**Catenin beta-1 (Ctnnb1), Mus musculus (entries 1 to 231 of 462)**

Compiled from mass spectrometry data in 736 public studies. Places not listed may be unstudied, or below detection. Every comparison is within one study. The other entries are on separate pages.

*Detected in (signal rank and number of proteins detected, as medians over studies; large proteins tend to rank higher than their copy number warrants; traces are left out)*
  lens fiber cells — #81 of 2300 (1 study)
  cerebral microvessels — #81 of 2300 (1 study)
  liver sinusoidal endothelial cells — #170 of 6500 (1 study)
  distal colon — #170 of 6000 (1 study)
  proximal colon — #170 of 5900 (1 study)
  cortical astrocytes — #160 of 3900 (2 studies, 120 to 200)
  cortical thymic epithelial cells — #140 of 2900 (1 study)
  colon epithelium (Mus musculus with Citrobacter rodentium) — #210 of 6300 (1 study)
  intestinal villus — #88 of 1000 (1 study)
  colon epithelial cells — #190 of 4700 (5 studies, 140 to 310)
  iKras PDAC cells — #220 of 5100 (1 study)
  corpus callosum — #250 of 5100 (2 studies, 92 to 400)
  liver endothelial cells — #230 of 4100 (1 study)
  KP-1 cells — #220 of 3600 (1 study)
  hippocampal graft (Homo sapiens with Mus musculus) — #340 of 7600 (1 study)
  lens — #220 of 3100 (2 studies, 160 to 280)
  small intestine epithelium — #260 of 4200 (2 studies, 180 to 340)
  intestinal crypt (Paneth cell-enriched) — #130 of 1000 (1 study)
  colon (Mus musculus with Citrobacter rodentium) — #280 of 4700 (1 study)
  intestinal organoids — #280 of 4600 (3 studies, 170 to 440)
  prefrontal cortex — #310 of 5600 (4 studies, 250 to 660)
  alveolar type 2 cells — #260 of 3700 (1 study)
  embryonic cerebral cortex — #340 of 6200 (2 studies, 220 to 460)
  posterior presomitic mesoderm — #390 of 7400 (1 study)
  type II pneumocytes — #200 of 1600 (1 study)
  KPK cells — #300 of 3700 (1 study)
  thalamus — #350 of 5200 (2 studies, 240 to 470)
  gastric epithelial cells — #330 of 4400 (1 study)
  mixed forebrain culture — #290 of 3300 (1 study)
  pancreatic cancer organoids — #380 of 5100 (1 study)
  ileum — #320 of 3600 (2 studies, 130 to 500)
  intestinal epithelial cells — #450 of 7300 (1 study)
  LM3 cells — #410 of 5800 (1 study)
  brain endothelial cells — #300 of 3100 (7 studies, 110 to 710)
  colon absorptive progenitor cells — #230 of 1600 (1 study)
  embryo head — #480 of 7400 (1 study)
  bEnd.3 cells — #410 of 5300 (2 studies, 200 to 620)
  anterior presomitic mesoderm — #500 of 7500 (1 study)
  cortico-hippocampal neurons — #360 of 3800 (1 study)
  pancreatic cancer cells — #490 of 7100 (1 study)
  cecum — #380 of 4200 (1 study)
  colon tuft cells — #180 of 830 (1 study)
  cortical neurons (Mus musculus with West Nile virus) — #440 of 4800 (1 study)
  jejunum — #430 of 4500 (4 studies, 250 to 1300)
  small intestine — #470 of 5200 (3 studies, 320 to 1300)
  lung — #460 of 5000 (21 studies, middle half 310 to 750)
  colon crypt stem cells — #260 of 1600 (1 study)
  colon enterocytes — #260 of 1500 (1 study)
  somites — #580 of 7500 (1 study)
  mini-oocytes — #530 of 6000 (1 study)
  head — #520 of 5800 (1 study)
  glomerular endothelial cells — #430 of 4000 (1 study)
  cortex — #350 of 2500 (5 studies, 210 to 3300)
  striatum — #490 of 4900 (10 studies, middle half 410 to 690)
  lung endothelial cells — #210 of 900 (1 study)
  kidney medullary cells — #450 of 4200 (1 study)
  intestinal crypts — #440 of 3800 (2 studies, 290 to 580)
  pancreatic epithelial cells — #520 of 5400 (1 study)
  blastocyst — #470 of 4200 (5 studies, 270 to 900)
  pericytes — #510 of 5000 (1 study)
  skeletal muscle endothelial cells — #210 of 810 (1 study)
  MH22a cells — #590 of 6300 (1 study)
  cerebral cortex — #500 of 4400 (16 studies, middle half 380 to 680)
  colon secretory progenitor cells — #250 of 1100 (1 study)
  reprogrammed hepatocytes — #470 of 3800 (1 study)
  mIMCD-3 cells — #550 of 5100 (2 studies, 440 to 660)
  cultured hippocampal neurons — #510 of 4400 (1 study)
  lung tumor — #540 of 5000 (2 studies, 540 to 550)
  nucleus pulposus — #500 of 4300 (1 study)
  neocortex — #560 of 5100 (1 study)
  colon — #450 of 3300 (12 studies, middle half 400 to 590)
  intestine — #680 of 7600 (3 studies, 250 to 940)
  forebrain — #540 of 4700 (2 studies, 490 to 590)
  hepatocellular carcinoma tumor — #260 of 1100 (1 study)
  fibroblasts — #630 of 6400 (2 studies, 340 to 930)
  hippocampus — #520 of 4100 (46 studies, middle half 360 to 800)
  granulosa cells — #470 of 3200 (1 study)
  intestinal smooth muscle — #260 of 960 (1 study)
  CLU177 cells — #540 of 4100 (1 study)
  kidney glomerulus — #790 of 8800 (1 study)
  medial prefrontal cortex — #410 of 2400 (1 study)
  GT1-7 cells — #520 of 3700 (1 study)
  hippocampal slice culture — #360 of 1800 (1 study)
  large intestine — #730 of 7300 (1 study)
  cortical neurons — #600 of 4900 (9 studies, middle half 510 to 920)
  frontal cortex — #560 of 4200 (3 studies, 550 to 720)
  heart endothelial cells — #250 of 820 (1 study)
  lung fibroblasts — #740 of 7100 (1 study)
  hippocampal neurons — #760 of 7300 (2 studies, 620 to 900)
  retina — #550 of 3800 (14 studies, middle half 250 to 870)
  dentate gyrus — #620 of 4700 (1 study)
  IMG microglial cells — #820 of 8300 (1 study)
  dorsal root ganglion — #800 of 7900 (3 studies, 430 to 1100)
  brain — #610 of 4400 (45 studies, middle half 400 to 800)
  gastruloids — #660 of 5000 (1 study)
  neural retina — #730 of 6200 (2 studies, 530 to 940)
  cardiac outflow tract — #740 of 6200 (1 study)
  skin fibroblasts — #680 of 5400 (1 study)
  embryonic stem cells — #660 of 4900 (26 studies, middle half 520 to 1200)
  muscle satellite cells — #490 of 2700 (1 study)
  small cell lung cancer cells — #720 of 5700 (1 study)
  late 1-cell embryo — #690 of 5200 (2 studies, 560 to 830)
  spinal cord neural stem cells — #700 of 5400 (1 study)
  lymph node fibroblastic reticular cells — #510 of 2800 (1 study)
  RIL-175 cells — #430 of 1900 (1 study)
  AML12 cells — #640 of 4100 (3 studies, 200 to 910)
  Paneth cells — #680 of 4600 (1 study)
  NCU10K cells — #600 of 3600 (1 study)
  skin — #520 of 2600 (4 studies, 270 to 1000)
  forepaw — #610 of 3500 (1 study)
  calvarial osteoblasts — #720 of 4800 (1 study)
  back skin — #620 of 3600 (1 study)
  Paneth cells (Mus musculus with Salmonella enterica) — #730 of 4600 (1 study)
  retinal progenitor cells — #750 of 4700 (1 study)
  submandibular gland — #680 of 3900 (1 study)
  intestinal juice — #210 of 360 (1 study)
  primary myoblasts — #780 of 5000 (2 studies, 340 to 1200)
  pluripotent stem cells — #920 of 7000 (1 study)
  suprachiasmatic nucleus — #430 of 1500 (1 study)
  olfactory bulb — #670 of 3600 (3 studies, 390 to 710)
  EpH4 cells — #470 of 1800 (1 study)
  kidney — #800 of 5100 (27 studies, middle half 660 to 1100)
  hepatocytes — #910 of 6600 (3 studies, 500 to 1600)
  embryo — #860 of 5400 (2 studies, 390 to 1300)
  cerebellum — #800 of 4500 (10 studies, middle half 700 to 1100)
  ventral tegmental area — #680 of 3200 (1 study)
  stomach — #1100 of 7700 (3 studies, 620 to 1100)
  neural stem cells — #730 of 3600 (4 studies, 360 to 1100)
  cortical cultures — #790 of 4200 (1 study)
  hypothalamus — #860 of 5000 (8 studies, middle half 640 to 900)
  pancreatic islets — #920 of 5700 (6 studies, 590 to 1200)
  tail tendon — #590 of 2300 (1 study)
  seminal vesicle — #290 of 560 (1 study)
  heart left ventricle — #620 of 2500 (8 studies, middle half 580 to 710)
  pancreas — #860 of 4800 (4 studies, 440 to 1300)
  embryonic heart ventricle — #280 of 500 (1 study)
  sciatic nerve — #840 of 4500 (5 studies, 290 to 1200)
  CGR8 cells — #980 of 6000 (1 study)
  glomeruli — #1300 of 9700 (1 study)
  heart — #780 of 3600 (33 studies, middle half 620 to 1100)
  MII oocytes — #930 of 5200 (3 studies, 740 to 1400)
  heart infarct border zone — #700 of 2900 (1 study)
  pulmonary artery smooth muscle cells — #620 of 2200 (1 study)
  thymus — #1200 of 7900 (2 studies, 1100 to 1200)
  lung adenocarcinoma cells — #990 of 5500 (1 study)
  hepatoma cells — #1200 of 8600 (1 study)
  lung tumor-derived cells — #580 of 1800 (1 study)
  B16-F10 cells — #1200 of 7400 (1 study)
  astrocytes — #1100 of 6800 (2 studies, 430 to 1900)
  kidney tubules — #1100 of 6100 (2 studies, 970 to 1200)
  ovary — #1200 of 6900 (2 studies, 830 to 1500)
  sublingual gland — #860 of 3900 (1 study)
  ileum (Mus musculus with Schistosoma mansoni) — #460 of 1100 (1 study)
  left ventricle — #980 of 4700 (6 studies, 650 to 1400)
  C2C12 cells — #1200 of 7200 (1 study)
  podocytes — #1100 of 5500 (2 studies, 530 to 1600)
  primary neurons — #1400 of 9200 (1 study)
  thoracic aorta — #1300 of 7900 (1 study)
  colonic mucus — #560 of 1500 (1 study)
  spinal cord stem cell cultures — #1000 of 4900 (1 study)
  lacrimal gland — #560 of 1500 (1 study)
  caudate putamen — #560 of 1500 (1 study)
  nucleus accumbens — #600 of 1700 (4 studies, 470 to 1500)
  circle of Willis — #930 of 4000 (1 study)
  cortical cultures (Mus musculus with Human alphaherpesvirus 1) — #940 of 4100 (1 study)
  TtT/GF cells — #680 of 2000 (1 study)
  late 2-cell embryo — #1100 of 5200 (2 studies, 940 to 1300)
  MIN6 cells — #1100 of 5600 (2 studies, 630 to 1700)
  trachea — #550 of 1300 (1 study)
  Y1 cells — #900 of 3400 (1 study)
  cornea (Mus musculus with Homo sapiens) — #450 of 830 (1 study)
  medial forebrain bundle — #600 of 1500 (1 study)
  morula — #920 of 3300 (3 studies, 910 to 1900)
  Purkinje cells — #830 of 2600 (1 study)
  ventral mesencephalon — #620 of 1500 (1 study)
  liver — #1100 of 4800 (85 studies, middle half 800 to 1400)
  cornea — #520 of 1000 (2 studies, 450 to 590)
  motor cortex — #760 of 2100 (1 study)
  spermatocytes — #1400 of 7000 (1 study)
  B16 cells — #1300 of 5600 (1 study)
  right ventricle — #1200 of 4800 (4 studies, 720 to 1600)
  brainstem — #1200 of 5000 (2 studies, 980 to 1400)
  abscess interface (Mus musculus with Staphylococcus aureus) — #800 of 2200 (1 study)
  left atrium — #1200 of 5300 (2 studies, 1100 to 1400)
  right atrium — #1300 of 5500 (2 studies, 920 to 1600)
  1-cell embryo — #770 of 2000 (2 studies, 700 to 830)
  embryonic fibroblasts — #1200 of 4800 (26 studies, middle half 880 to 1500)
  kidney (Mus musculus with Mouse kidney parvovirus) — #790 of 2100 (1 study)
  C2C12 myotubes — #1100 of 3800 (3 studies, 920 to 1700)
  spinal cord — #1000 of 3300 (5 studies, 520 to 1600)
  full-grown oocytes — #1000 of 3200 (2 studies, 920 to 1100)
  8-cell embryo — #1100 of 3900 (2 studies, 1000 to 1200)
  middle cerebral artery — #580 of 1100 (1 study)
  muscle stem cells — #1400 of 5900 (2 studies, 1300 to 1400)
  mesangial cells — #1100 of 3500 (1 study)
  spermatogonia — #1400 of 5900 (2 studies, 1100 to 1700)
  glomerulus — #1200 of 4200 (5 studies, 630 to 2100)
  dentate gyrus granule cell layer — #1100 of 3700 (1 study)
  aortic arch — #790 of 1700 (1 study)
  Pfa1 embryonic fibroblasts — #1000 of 2800 (1 study)
  diaphragm — #1500 of 6100 (1 study)
  cerebrospinal fluid — #720 of 1300 (2 studies, 370 to 1100)
  hippocampal CA pyramidal cell layer — #1200 of 3800 (1 study)
  kidney cortex — #850 of 1700 (2 studies, 670 to 1000)
  prostate — #1100 of 3100 (2 studies, 950 to 1300)
  cecal submucosal edema — #940 of 2100 (1 study)
  4-cell embryo — #950 of 2000 (3 studies, 930 to 1200)
  cardiomyocytes — #900 of 1800 (3 studies, 580 to 1100)
  cortical GFP-negative cells — #1400 of 3900 (2 studies, 1200 to 1500)
  testis — #1600 of 5500 (8 studies, middle half 1400 to 2100)
  gonadal white adipocytes — #1900 of 7600 (1 study)
  tendon — #1200 of 3000 (2 studies, 670 to 1700)
  oocytes — #1200 of 2800 (6 studies, 520 to 2800)
  tenocytes — #1800 of 6200 (1 study)
  brown adipose tissue — #1500 of 4500 (8 studies, middle half 1300 to 1800)
  kidney abscess (Mus musculus with Staphylococcus aureus) — #1100 of 2100 (1 study)
  cochlea — #830 of 1300 (1 study)
  3T3-L1 adipocytes — #1300 of 3000 (1 study)
  epididymal white adipose tissue — #1600 of 4800 (3 studies, 580 to 1800)
  peripheral nerve — #1300 of 2900 (1 study)
  Hepa 1-6 cells — #1900 of 6100 (2 studies, 1400 to 2400)
  NIH-3T3 cells — #1700 of 4900 (7 studies, 1100 to 2300)
  back skin dermis — #1000 of 1900 (1 study)
  adipose tissue — #2000 of 6500 (1 study)
  visceral adipose tissue — #1900 of 6300 (2 studies, 1700 to 2200)
  subcutaneous adipose tissue — #1900 of 6200 (2 studies, 1800 to 2100)
  sperm — #1700 of 4600 (2 studies, 670 to 2700)
  MEF cells — #1800 of 5100 (1 study)
  2-cell embryo — #1100 of 1800 (2 studies, 990 to 1200)
  oocytes and preimplantation embryos — #1300 of 2600 (1 study)
  saliva — #1300 of 2700 (1 study)